Title: vtc4, Vacuolar transporter chaperone complex subunit 4, Schizosaccharomyces pombe [P78810]

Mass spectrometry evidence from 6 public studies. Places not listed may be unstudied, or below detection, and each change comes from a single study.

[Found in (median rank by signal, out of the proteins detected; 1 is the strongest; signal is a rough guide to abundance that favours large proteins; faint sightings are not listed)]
- cultured cells | no. 510 of 1800 (4 studies, 430 to 560)

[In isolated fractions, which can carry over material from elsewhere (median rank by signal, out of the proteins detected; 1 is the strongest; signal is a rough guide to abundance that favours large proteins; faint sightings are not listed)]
- cultured cells, culture medium | no. 660 of 2800 (1 study)

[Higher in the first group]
- phosphate-free medium for 4 h vs before starvation [Schizosaccharomyces pombe whole-cell lysates]: 1.6x
- phosphate-free medium for 8 h vs before starvation [Schizosaccharomyces pombe whole-cell lysates]: 2.6x
- phosphate-free medium for 12 h vs before starvation [Schizosaccharomyces pombe whole-cell lysates]: 3.4x
- phosphate-free medium for 24 h vs before starvation [Schizosaccharomyces pombe whole-cell lysates]: 4.2x
- phosphate starvation for 12 h vs phosphate-replete medium [culture medium of Schizosaccharomyces pombe cells grown in defined synthetic medium for 12 h]: 1.6x (n=3)